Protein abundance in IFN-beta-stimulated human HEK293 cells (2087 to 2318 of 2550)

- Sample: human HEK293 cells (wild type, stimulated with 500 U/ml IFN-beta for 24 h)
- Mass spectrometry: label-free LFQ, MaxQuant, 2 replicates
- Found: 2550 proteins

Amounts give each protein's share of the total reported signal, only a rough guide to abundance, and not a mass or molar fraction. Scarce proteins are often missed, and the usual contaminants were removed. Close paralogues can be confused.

- LRRC41 [Q15345]  38 ppm
- MBOAT7 [Q96N66]  38 ppm
- SAMHD1 [Q9Y3Z3]  38 ppm
- MALT1 [Q9UDY8]  37 ppm
- NELFA [Q9H3P2]  37 ppm
- LAMC1 [P11047]  37 ppm
- MON2 [Q7Z3U7]  37 ppm
- SCIN [Q9Y6U3]  37 ppm
- UTP4 [Q969X6]  37 ppm
- SPEN [Q96T58]  37 ppm
- NOSIP [Q9Y314]  37 ppm
- JMJD6 [Q6NYC1]  37 ppm
- CEP43 [O95684]  37 ppm
- KIF2C [Q99661]  37 ppm
- NIBAN1 [Q9BZQ8]  37 ppm
- NAPA [P54920]  37 ppm
- BAZ1A [Q9NRL2]  37 ppm
- SRR [Q9GZT4]  37 ppm
- OCLN [Q16625]  37 ppm
- PAPSS2 [O95340]  37 ppm
- PSMD5 [Q16401]  37 ppm
- ACTR10 [Q9NZ32]  37 ppm
- CDKN2AIP [Q9NXV6]  37 ppm
- PURB [Q96QR8]  37 ppm
- FAM114A2 [Q9NRY5]  36 ppm
- ACO1 [P21399]  36 ppm
- SPR [P35270]  36 ppm
- ABI2 [Q9NYB9]  36 ppm
- PIR [O00625]  36 ppm
- COPS7B [Q9H9Q2]  36 ppm
- RELCH [Q9P260]  36 ppm
- SEC24A [O95486]  36 ppm
- NDUFV1 [P49821]  36 ppm
- CSNK1A1/CSNK1A1L [P48729]  36 ppm
- ATP6V0D1 [P61421]  36 ppm
- TTC4 [O95801]  36 ppm
- HAX1 [O00165]  36 ppm
- SRSF4 [Q08170]  36 ppm
- RANBP9 [Q96S59]  36 ppm
- EIF2B4 [Q9UI10]  36 ppm
- NUP54 [Q7Z3B4]  36 ppm
- DPY30 [Q9C005]  36 ppm
- SH3BGRL2 [Q9UJC5]  36 ppm
- ANKHD1 [Q8IWZ3]  36 ppm
- PLEKHH1 [Q9ULM0]  35 ppm
- OGFR [Q9NZT2]  35 ppm
- SIN3A [Q96ST3]  35 ppm
- PRCC [Q92733]  35 ppm
- LSS [P48449]  35 ppm
- MPP1 [Q00013]  35 ppm
- CIAO1 [O76071]  35 ppm
- EFL1 [Q7Z2Z2]  35 ppm
- DCTN3 [O75935]  35 ppm
- COMMD9 [Q9P000]  35 ppm
- POLD1 [P28340]  35 ppm
- SMARCC1 [Q92922]  35 ppm
- SUN2 [Q9UH99]  35 ppm
- CDK9 [P50750]  35 ppm
- PPP1R10 [Q96QC0]  35 ppm
- WDR11 [Q9BZH6]  35 ppm
- BIRC6 [Q9NR09]  35 ppm
- MAP7 [Q14244]  34 ppm
- CIAPIN1 [Q6FI81]  34 ppm
- PPP4R3A [Q6IN85]  34 ppm
- BAIAP2L1 [Q9UHR4]  34 ppm
- EPB41 [P11171]  34 ppm
- ARID1A [O14497]  34 ppm
- TRMT1 [Q9NXH9]  34 ppm
- CEP131 [Q9UPN4]  34 ppm
- MAP1S [Q66K74]  34 ppm
- ARIH1 [Q9Y4X5]  34 ppm
- MRPL38 [Q96DV4]  34 ppm
- DDX54 [Q8TDD1]  34 ppm
- NCAPG2 [Q86XI2]  34 ppm
- CNOT11 [Q9UKZ1]  34 ppm
- MBD3 [O95983]  34 ppm
- NUP98 [P52948]  34 ppm
- GNG12 [Q9UBI6]  33 ppm
- ARMC9 [Q7Z3E5]  33 ppm
- GATAD2B [Q8WXI9]  33 ppm
- STIM1 [Q13586]  33 ppm
- METTL1 [Q9UBP6]  33 ppm
- CC2D1A [Q6P1N0]  33 ppm
- MYEF2 [Q9P2K5]  33 ppm
- MBNL1 [Q9NR56]  33 ppm
- GNAI1 [P63096]  33 ppm
- PUS7 [Q96PZ0]  33 ppm
- CRTAP [O75718]  33 ppm
- KRI1 [Q8N9T8]  33 ppm
- STXBP3 [O00186]  32 ppm
- LSR [Q86X29]  32 ppm
- ARFGAP2 [Q8N6H7]  32 ppm
- CLPP [Q16740]  32 ppm
- DNAJC10 [Q8IXB1]  32 ppm
- ZNF711 [Q9Y462]  32 ppm
- DHRS7B [Q6IAN0]  32 ppm
- COLGALT1 [Q8NBJ5]  32 ppm
- KAT7 [O95251]  32 ppm
- MRPL44 [Q9H9J2]  32 ppm
- UBAP2 [Q5T6F2]  32 ppm
- TBL1XR1 [Q9BZK7]  32 ppm
- EXOC5 [O00471]  32 ppm
- EXOC1 [Q9NV70]  32 ppm
- MRPL28 [Q13084]  32 ppm
- NDRG3 [Q9UGV2]  31 ppm
- ETFDH [Q16134]  31 ppm
- STAM [Q92783]  31 ppm
- CRYZL1 [O95825]  31 ppm
- CD2BP2 [O95400]  31 ppm
- PLCG1 [P19174]  31 ppm
- EIF4E2 [O60573]  31 ppm
- PQBP1 [O60828]  31 ppm
- ILVBL [A1L0T0]  31 ppm
- AGPAT1 [Q99943]  31 ppm
- PAF1 [Q8N7H5]  31 ppm
- SAMD4B [Q5PRF9]  31 ppm
- ASCC3 [Q8N3C0]  31 ppm
- MTOR [P42345]  31 ppm
- NUP35 [Q8NFH5]  31 ppm
- MOB1A/MOB1B [Q9H8S9]  31 ppm
- BPTF [Q12830]  31 ppm
- TIMELESS [Q9UNS1]  30 ppm
- NIPBL [Q6KC79]  30 ppm
- PTDSS1 [P48651]  30 ppm
- TFCP2 [Q12800]  30 ppm
- GET4 [Q7L5D6]  30 ppm
- L2HGDH [Q9H9P8]  30 ppm
- PKN1 [Q16512]  30 ppm
- LTN1 [O94822]  30 ppm
- SCML2 [Q9UQR0]  30 ppm
- RAB32 [Q13637]  30 ppm
- PKP2 [Q99959]  30 ppm
- IQGAP2 [Q13576]  30 ppm
- CDC23 [Q9UJX2]  30 ppm
- GFM1 [Q96RP9]  30 ppm
- SPAG5 [Q96R06]  30 ppm
- PPA2 [Q9H2U2]  30 ppm
- EPHA7 [Q15375]  30 ppm
- TSNAX [Q99598]  30 ppm
- ZZEF1 [O43149]  30 ppm
- FKBP15 [Q5T1M5]  30 ppm
- LIN28B [Q6ZN17]  30 ppm
- WNK1 [Q9H4A3]  30 ppm
- SCAF8 [Q9UPN6]  30 ppm
- AATF [Q9NY61]  29 ppm
- TJP2 [Q9UDY2]  29 ppm
- AAK1 [Q2M2I8]  29 ppm
- RNGTT [O60942]  29 ppm
- DHX40 [Q8IX18]  29 ppm
- NEDD1 [Q8NHV4]  29 ppm
- UBE2C [O00762]  29 ppm
- CTSC [P53634]  29 ppm
- RIPK1 [Q13546]  29 ppm
- PITHD1 [Q9GZP4]  29 ppm
- SDF2L1 [Q9HCN8]  29 ppm
- SLC25A3 [Q00325]  29 ppm
- SELENOO [Q9BVL4]  29 ppm
- ENSA [O43768]  29 ppm
- GOLIM4 [O00461]  29 ppm
- ADNP [Q9H2P0]  29 ppm
- RNF214 [Q8ND24]  28 ppm
- FAHD1 [Q6P587]  28 ppm
- ITGA6 [P23229]  28 ppm
- DNAAF10 [Q96MX6]  28 ppm
- MRPL4 [Q9BYD3]  28 ppm
- RBM15 [Q96T37]  28 ppm
- ECD [O95905]  28 ppm
- SEC23IP [Q9Y6Y8]  28 ppm
- ZRANB2 [O95218]  28 ppm
- SUZ12 [Q15022]  28 ppm
- WDR75 [Q8IWA0]  28 ppm
- PPP6R3 [Q5H9R7]  28 ppm
- IPO11 [Q9UI26]  28 ppm
- LRBA [P50851]  28 ppm
- HECTD3 [Q5T447]  28 ppm
- RFC5 [P40937]  28 ppm
- NACC1 [Q96RE7]  28 ppm
- ZCCHC3 [Q9NUD5]  27 ppm
- RACGAP1 [Q9H0H5]  27 ppm
- KIFC1 [Q9BW19]  27 ppm
- CLCC1 [Q96S66]  27 ppm
- ACBD5 [Q5T8D3]  27 ppm
- TOX4 [O94842]  27 ppm
- USP48 [Q86UV5]  27 ppm
- SCO2 [O43819]  27 ppm
- SRPRA [P08240]  27 ppm
- ABCB10 [Q9NRK6]  27 ppm
- LARP7 [Q4G0J3]  27 ppm
- CDC123 [O75794]  27 ppm
- TPRKB [Q9Y3C4]  27 ppm
- SNAPIN [O95295]  27 ppm
- MSH3 [P20585]  27 ppm
- USP15 [Q9Y4E8]  27 ppm
- CFAP20 [Q9Y6A4]  27 ppm
- INTS3 [Q68E01]  26 ppm
- WASHC2A/WASHC2C [Q641Q2]  26 ppm
- ABHD10 [Q9NUJ1]  26 ppm
- PREB [Q9HCU5]  26 ppm
- POLA1 [P09884]  26 ppm
- ZC3H11A [O75152]  26 ppm
- HS1BP3 [Q53T59]  26 ppm
- POLR2D [O15514]  26 ppm
- OSBPL9 [Q96SU4]  26 ppm
- ORC2 [Q13416]  26 ppm
- RAB35 [Q15286]  26 ppm
- CEP170 [Q5SW79]  26 ppm
- NADK2 [Q4G0N4]  26 ppm
- F8A1 [P23610]  26 ppm
- DTNBP1 [Q96EV8]  26 ppm
- RBMS1/RBMS3 [P29558]  26 ppm
- OPTN [Q96CV9]  26 ppm
- LANCL2 [Q9NS86]  26 ppm
- EXOC4 [Q96A65]  25 ppm
- NCBP3 [Q53F19]  25 ppm
- DDX41 [Q9UJV9]  25 ppm
- MOB4 [Q9Y3A3]  25 ppm
- TMX2 [Q9Y320]  25 ppm
- FUCA2 [Q9BTY2]  25 ppm
- RHOT2 [Q8IXI1]  25 ppm
- CAND2 [O75155]  25 ppm
- DHX8 [Q14562]  25 ppm
- ATPAF2 [Q8N5M1]  25 ppm
- DDX27 [Q96GQ7]  25 ppm
- WDFY1 [Q8IWB7]  25 ppm
- IQGAP3 [Q86VI3]  25 ppm
- EIF2B5 [Q13144]  25 ppm
- SNX1 [Q13596]  25 ppm
- SIRT2 [Q8IXJ6]  24 ppm
- PPOX [P50336]  24 ppm
- PMM2 [O15305]  24 ppm
- ATP5MK [Q96IX5]  24 ppm
- SH3GLB2 [Q9NR46]  24 ppm